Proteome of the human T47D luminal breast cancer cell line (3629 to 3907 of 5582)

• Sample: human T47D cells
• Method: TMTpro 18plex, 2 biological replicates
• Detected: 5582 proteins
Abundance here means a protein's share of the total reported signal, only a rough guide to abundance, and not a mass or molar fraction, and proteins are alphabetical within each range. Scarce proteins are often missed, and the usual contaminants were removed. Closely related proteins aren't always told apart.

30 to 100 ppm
Phosphatidylserine lipase ABHD16A (ABHD16A); Tyrosine-protein kinase ABL2 (ABL2); Actin-binding LIM protein 1 (ABLIM1); Active breakpoint cluster region-related protein (ABR); BRISC complex subunit Abraxas 2 (ABRAXAS2); Short/branched chain specific acyl-CoA dehydrogenase, mitochondrial (ACADSB); Activity-dependent neuroprotector homeobox protein 2 (ADNP2); Arf-GAP domain and FG repeat-containing protein 1 (AGFG1); Alkyldihydroxyacetonephosphate synthase, peroxisomal (AGPS); A-kinase anchor protein 1, mitochondrial (AKAP1); RAC-alpha serine/threonine-protein kinase (AKT1); Dolichyl-phosphate beta-glucosyltransferase (ALG5); Dolichyl pyrophosphate Man9GlcNAc2 alpha-1,3-glucosyltransferase (ALG6); Ankyrin repeat and SAM domain-containing protein 1A (ANKS1A); tRNA endonuclease ANKZF1 (ANKZF1); Annexin A8 (ANXA8); AP-3 complex subunit sigma-2 (AP3S2); Rho guanine nucleotide exchange factor 10 (ARHGEF10); Rho guanine nucleotide exchange factor 16 (ARHGEF16); AT-rich interactive domain-containing protein 2 (ARID2); E3 ubiquitin-protein ligase ARIH1 (ARIH1); ADP-ribosylation factor-like protein 6 (ARL6).
Probable bifunctional dTTP/UTP pyrophosphatase/methyltransferase protein (ASMTL); ATPase family AAA domain-containing protein 3A (ATAD3A); Ubiquitin-like protein ATG12 (ATG12); Autophagy-related protein 16-1 (ATG16L1); ATP synthase F(1) complex subunit delta, mitochondrial (ATP5F1D); Galactosylgalactosylxylosylprotein 3-beta-glucuronosyltransferase 3 (B3GAT3); Beta-1,4-galactosyltransferase 1 (B4GALT1); BAG family molecular chaperone regulator 4 (BAG4); HMG box transcription factor BBX (BBX); Breast cancer anti-estrogen resistance protein 1 (BCAR1); Biogenesis of lysosome-related organelles complex 1 subunit 2 (BLOC1S2); UPF0598 protein C8orf82 (C8orf82); Calcium/calmodulin-dependent protein kinase type II subunit gamma (CAMK2G); Caspase recruitment domain-containing protein 14 (CARD14); Probable cysteine--tRNA ligase, mitochondrial (CARS2); Protein CASC3 (CASC3); Core-binding factor subunit beta (CBFB); E3 ubiquitin-protein ligase CBL (CBL); Chromobox protein homolog 8 (CBX8); Coiled-coil domain-containing protein 124 (CCDC124); Coiled-coil domain-containing protein 25 (CCDC25); Coiled-coil domain-containing protein 50 (CCDC50).
CD9 antigen (CD9); Codanin-1 (CDAN1); Serine/threonine-protein kinase MRCK alpha (CDC42BPA); Cyclin-dependent kinase 4 (CDK4); Mitochondrial tRNA methylthiotransferase CDK5RAP1 (CDK5RAP1); Centromere protein Q (CENPQ); Centrosomal protein of 131 kDa (CEP131); Cilia- and flagella-associated protein 20 (CFAP20); Cell growth regulator with EF hand domain protein 1 (CGREF1); MICOS complex subunit MIC25 (CHCHD6); Chromodomain-helicase-DNA-binding protein 2 (CHD2); Chromodomain-helicase-DNA-binding protein 6 (CHD6); Charged multivesicular body protein 1b (CHMP1B); CDGSH iron-sulfur domain-containing protein 1 (CISD1); Cap-specific mRNA (nucleoside-2'-O-)-methyltransferase 1 (CMTR1); Metal transporter CNNM4 (CNNM4); Cordon-bleu protein-like 1 (COBLL1); COMM domain-containing protein 8 (COMMD8); Protein cereblon (CRBN); Cleavage stimulation factor subunit 1 (CSTF1); RNA polymerase II subunit A C-terminal domain phosphatase (CTDP1); DDRGK domain-containing protein 1 (DDRGK1).
DENN domain-containing protein 4B (DENND4B); Disco-interacting protein 2 homolog C (DIP2C); Distal membrane-arm assembly complex protein 2 (DMAC2); DnaJ homolog subfamily C member 15 (DNAJC15); Dedicator of cytokinesis protein 1 (DOCK1); 2-(3-amino-3-carboxypropyl)histidine synthase subunit 2 (DPH2); Dual specificity tyrosine-phosphorylation-regulated kinase 1A (DYRK1A); Eukaryotic translation initiation factor 4E transporter (EIF4ENIF1); ER membrane protein complex subunit 10 (EMC10); Echinoderm microtubule-associated protein-like 2 (EML2); Endonuclease domain-containing 1 protein (ENDOD1); DNA excision repair protein ERCC-6-like (ERCC6L); 3'-5' exoribonuclease 1 (ERI1); Protein FAM8A1 (FAM8A1); Folylpolyglutamate synthase, mitochondrial (FPGS); tRNA (cytidine(32)/guanosine(34)-2'-O)-methyltransferase (FTSJ1); RNA-binding protein FXR2 (FXR2); Guanine nucleotide-binding protein subunit alpha-11 (GNA11); Protein GPR107 (GPR107); Glutathione peroxidase 1 (GPX1); General transcription factor IIE subunit 1 (GTF2E1); General transcription factor IIH subunit 3 (GTF2H3).
Histone H2A type 3 (H2AC25); Histone H3-7 (H3-7); Histone acetyltransferase type B catalytic subunit (HAT1); Protein HGH1 homolog (HGH1); Protein Hikeshi (HIKESHI); Protein Hook homolog 1 (HOOK1); Histone PARylation factor 1 (HPF1); HCLS1-binding protein 3 (HS1BP3); Checkpoint protein HUS1 (HUS1); Interferon-induced protein with tetratricopeptide repeats 5 (IFIT5); Integrator complex subunit 5 (INTS5); Interleukin-1 receptor-associated kinase 1 (IRAK1); Inositol-3-phosphate synthase 1 (ISYNA1); Integral membrane protein 2B (ITM2B); KN motif and ankyrin repeat domain-containing protein 2 (KANK2); Lysine-specific demethylase 4B (KDM4B); 3-ketodihydrosphingosine reductase (KDSR); Alpha-ketoglutarate dehydrogenase component 4 (KGD4); DNA/RNA-binding protein KIN17 (KIN); Killer cell lectin-like receptor subfamily G member 2 (KLRG2); Outer kinetochore KNL1 complex subunit KNL1 (KNL1); Trans-3-hydroxy-L-proline dehydratase (L3HYPDH).
Serine beta-lactamase-like protein LACTB, mitochondrial (LACTB); Ragulator complex protein LAMTOR1 (LAMTOR1); RNA polymerase-associated protein LEO1 (LEO1); Galectin-8 (LGALS8); Lysophospholipid acyltransferase LPCAT4 (LPCAT4); Leucine-rich repeat protein 1 (LRR1); Leucine-rich repeat flightless-interacting protein 2 (LRRFIP2); Protein LSM14 homolog B (LSM14B); Protein LTV1 homolog (LTV1); LysM and putative peptidoglycan-binding domain-containing protein 2 (LYSMD2); Mitogen-activated protein kinase 8 (MAPK8); Muscleblind-like protein 1 (MBNL1); Methyl-CpG-binding protein 2 (MECP2); Mediator of RNA polymerase II transcription subunit 21 (MED21); Mediator of RNA polymerase II transcription subunit 4 (MED4); Mediator of RNA polymerase II transcription subunit 6 (MED6); Mediator of RNA polymerase II transcription subunit 8 (MED8); Multiple epidermal growth factor-like domains protein 9 (MEGF9); Protein MEMO1 (MEMO1); N(6)-adenosine-methyltransferase non-catalytic subunit METTL14 (METTL14); Glutathione S-transferase 3, mitochondrial (MGST3); Melanoma inhibitory activity protein 2 (MIA2).
MICAL-like protein 2 (MICALL2); Mid1-interacting protein 1 (MID1IP1); Mitochondrial ribosome and complex I assembly factor AltMIEF1 (MIEF1); M-phase phosphoprotein 6 (MPHOSPH6); 3-mercaptopyruvate sulfurtransferase (MPST); Large ribosomal subunit protein mL50 (MRPL50); Small ribosomal subunit protein mS26 (MRPS26); Magnesium transporter MRS2 homolog, mitochondrial (MRS2); MSL complex subunit 3 (MSL3); NADH-ubiquinone oxidoreductase chain 4 (MT-ND4); Mitochondrial amidoxime-reducing component 1 (MTARC1); Mitochondrial ribosome-associated GTPase 1 (MTG1); Metaxin-1 (MTX1); Protein NDRG1 (NDRG1); NADH dehydrogenase [ubiquinone] iron-sulfur protein 5 (NDUFS5); NFU1 iron-sulfur cluster scaffold homolog, mitochondrial (NFU1); 5'-nucleotidase domain-containing protein 2 (NT5DC2); Ubiquitin thioesterase OTUB2 (OTUB2); Proteasomal ATPase-associated factor 1 (PAAF1); Protein kinase C and casein kinase substrate in neurons protein 1 (PACSIN1); Protein kinase C and casein kinase substrate in neurons protein 3 (PACSIN3); PALM2-AKAP2 fusion protein (PALM2AKAP2).
PAN2-PAN3 deadenylation complex catalytic subunit PAN2 (PAN2); Protein mono-ADP-ribosyltransferase PARP9 (PARP9); Phosphatidylcholine transfer protein (PCTP); Phosducin-like protein (PDCL); PDZ domain-containing protein 11 (PDZD11); Polyhomeotic-like protein 3 (PHC3); 1-phosphatidylinositol 3-phosphate 5-kinase (PIKFYVE); Polyamine-modulated factor 1 (PMF1); POC1 centriolar protein homolog A (POC1A); Pogo transposable element with KRAB domain (POGK); DNA polymerase delta subunit 4 (POLD4); Protein POLR1D, isoform 2 (POLR1D); DNA-directed RNA polymerase II subunit RPB3 (POLR2C); DNA-directed RNA polymerase III subunit RPC2 (POLR3B); Serum paraoxonase/arylesterase 2 (PON2); Ribonuclease P protein subunit p29 (POP4); Peptidyl-prolyl cis-trans isomerase E (PPIE); Peptidyl-prolyl cis-trans isomerase G (PPIG); Peptidyl-prolyl cis-trans isomerase-like 3 (PPIL3); Protein phosphatase 1B (PPM1B); Protein regulator of cytokinesis 1 (PRC1); PSME3-interacting protein (PSME3IP1).
N-acetyltaurine hydrolase (PTER); Prostaglandin F2 receptor negative regulator (PTGFRN); Protein-tyrosine kinase 6 (PTK6); Tyrosine-protein phosphatase non-receptor type 21 (PTPN21); Pseudouridylate synthase 1 homolog (PUS1); Partner of Y14 and mago (PYM1); Ras-related protein Rab-27B (RAB27B); Ras-related protein Rab-32 (RAB32); Ras-related protein Rab-9A (RAB9A); Rab GTPase-activating protein 1-like (RABGAP1L); Geranylgeranyl transferase type-2 subunit beta (RABGGTB); Ran-binding protein 6 (RANBP6); Ribosomal biogenesis factor (RBIS); RNA-binding protein 47 (RBM47); RNA binding motif protein, X-linked-like-1 (RBMXL1); RalBP1-associated Eps domain-containing protein 1 (REPS1); Rho-related GTP-binding protein RhoB (RHOB); Serine/threonine-protein kinase RIO1 (RIOK1); Serine/threonine-protein kinase RIO2 (RIOK2); E3 ubiquitin-protein ligase RNF114 (RNF114); Small ribosomal subunit protein eS21 (RPS21); Small ribosomal subunit protein eS28 (RPS28).
Ras-responsive element-binding protein 1 (RREB1); RNA polymerase I-specific transcription initiation factor RRN3 (RRN3); RUS family member 1 (RUSF1); Protein S100-A6 (S100A6); Protein S100-A8 (S100A8); Scaffold attachment factor B2 (SAFB2); Sterile alpha motif domain-containing protein 9 (SAMD9); Sex comb on midleg-like protein 2 (SCML2); Epidermal retinol dehydrogenase 2 (SDR16C5); Protein transport protein Sec61 subunit beta (SEC61B); Sentrin-specific protease 7 (SENP7); Selenide, water dikinase 2 (SEPHS2); SHC-transforming protein 1 (SHC1); Signal-induced proliferation-associated 1-like protein 1 (SIPA1L1); Peroxisomal membrane protein PMP34 (SLC25A17); Proton-coupled amino acid transporter 1 (SLC36A1); Sodium-coupled neutral amino acid symporter 1 (SLC38A1); Sodium bicarbonate cotransporter 3 (SLC4A7); SWI/SNF-related matrix-associated actin-dependent regulator of chromatin subfamily A member 2 (SMARCA2); Nonsense-mediated mRNA decay factor SMG9 (SMG9); Synaptosomal-associated protein 23 (SNAP23); Sorting nexin-17 (SNX17).
SLIT-ROBO Rho GTPase-activating protein 1 (SRGAP1); Serine/arginine-rich splicing factor 2 (SRSF2); Serine/arginine-rich splicing factor 7 (SRSF7); Protein phosphatase Slingshot homolog 2 (SSH2); StAR-related lipid transfer protein 13 (STARD13); Signal transducer and activator of transcription 2 (STAT2); Serine/threonine-protein kinase 10 (STK10); Serine/threonine-protein kinase 24 (STK24); STE20/SPS1-related proline-alanine-rich protein kinase (STK39); Striatin (STRN); SUN domain-containing protein 2 (SUN2); Supervillin (SVIL); Transcription initiation factor TFIID subunit 5 (TAF5); TAF5-like RNA polymerase II p300/CBP-associated factor-associated factor 65 kDa subunit 5L (TAF5L); Antigen peptide transporter 2 (TAP2); TBC1 domain family member 24 (TBC1D24); Tandem C2 domains nuclear protein (TC2N); Transcriptional enhancer factor TEF-1 (TEAD1); Tectonin beta-propeller repeat-containing protein 2 (TECPR2); Telomeric repeat-binding factor 2 (TERF2); Thyroid hormone receptor-associated protein 3 (THRAP3); Transmembrane protein 135 (TMEM135).
Transmembrane protein 164 (TMEM164); Transmembrane protein 41A (TMEM41A); Non-receptor tyrosine-protein kinase TNK1 (TNK1); TOM1-like protein 1 (TOM1L1); Tumor necrosis factor receptor type 1-associated DEATH domain protein (TRADD); TNF receptor-associated factor 6 (TRAF6); Translocating chain-associated membrane protein 1 (TRAM1); E3 ubiquitin-protein ligase TRIM65 (TRIM65); Telomerase RNA component interacting RNase (TRIR); Multifunctional methyltransferase subunit TRM112-like protein (TRMT112); Mitochondrial tRNA-specific 2-thiouridylase 1 (TRMU); tRNA-splicing endonuclease subunit Sen2 (TSEN2); Tetratricopeptide repeat protein 39C (TTC39C); Tetratricopeptide repeat protein 4 (TTC4); Tetratricopeptide repeat protein 5 (TTC5); Thioredoxin, mitochondrial (TXN2); Thioredoxin-like protein 4A (TXNL4A); Ubiquitin-conjugating enzyme E2 H (UBE2H); Uridine-cytidine kinase 2 (UCK2); UDP-glucose:glycoprotein glucosyltransferase 2 (UGGT2); Uridine phosphorylase 1 (UPP1); Ubiquitin carboxyl-terminal hydrolase 4 (USP4).
rRNA-processing protein UTP23 homolog (UTP23); Vitamin K epoxide reductase complex subunit 1-like protein 1 (VKORC1L1); Vacuolar ATPase assembly integral membrane protein VMA21 (VMA21); WW domain-containing adapter protein with coiled-coil (WAC); WW domain-binding protein 11 (WBP11); WD repeat and FYVE domain-containing protein 1 (WDFY1); WD repeat-containing protein 41 (WDR41); WD repeat-containing protein 48 (WDR48); WD repeat-containing protein 76 (WDR76); NEDD4-like E3 ubiquitin-protein ligase WWP2 (WWP2); Y-box-binding protein 3 (YBX3); Palmitoyltransferase ZDHHC13 (ZDHHC13); Zinc finger matrin-type protein 2 (ZMAT2); Zinc finger protein 185 (ZNF185); Zyxin (ZYX).